glyA (Serine hydroxymethyltransferase), Bordetella pertussis

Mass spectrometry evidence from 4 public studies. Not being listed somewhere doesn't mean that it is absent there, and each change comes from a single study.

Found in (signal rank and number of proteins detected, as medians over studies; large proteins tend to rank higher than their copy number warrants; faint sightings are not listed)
cultured cells: no. 94 of 1500 (4 studies, 48 to 300)

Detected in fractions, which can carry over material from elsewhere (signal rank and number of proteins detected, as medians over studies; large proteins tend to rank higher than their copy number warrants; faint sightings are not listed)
cultured cells, culture medium: no. 130 of 710 (1 study)

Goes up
iron-depleted vs iron-replete medium, wild type, in Bordetella pertussis Tohama I cultured in Steiner-Scholte medium: 1.8-fold (n=4)